Title: Saccharomyces cerevisiae PEX5 (Peroxisomal targeting signal receptor)

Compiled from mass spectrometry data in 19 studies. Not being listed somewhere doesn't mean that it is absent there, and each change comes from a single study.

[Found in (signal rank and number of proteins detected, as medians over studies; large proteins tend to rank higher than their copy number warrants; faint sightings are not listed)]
cultured cells	rank 2200 of 3800 (15 studies, middle half 2100 to 2400)

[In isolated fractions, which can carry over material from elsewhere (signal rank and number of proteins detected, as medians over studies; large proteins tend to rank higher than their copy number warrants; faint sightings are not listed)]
cultured cells, chromatin	rank 670 of 4600 (1 study)

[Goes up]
oleate vs glucose as carbon source — whole cells of Saccharomyces cerevisiae strain BY4741 — 3× (n=4)

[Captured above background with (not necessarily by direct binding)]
Pex18-TPA pull-down vs untagged control pull-down — IgG-Sepharose affinity purifications from oleate-grown Saccharomyces cerevisiae cells — 22× (n=3)

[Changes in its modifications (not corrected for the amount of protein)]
S180 phosphorylation (P35056): rapamycin for 1 h vs untreated, in npr1 deletion cells — Saccharomyces cerevisiae cells grown in synthetic dextrose complete medium — 1.7× higher (n=3)
S25 phosphorylation (P35056): nitrogen starvation vs exponential growth, wild type — Saccharomyces cerevisiae wild-type cells grown in synthetic dextrose complete medium — 2.1× lower (n=6)
S7 phosphorylation (P35056): rapamycin for 1 h vs untreated, in npr1 deletion cells — Saccharomyces cerevisiae cells grown in synthetic dextrose complete medium — 2.3× lower (n=3)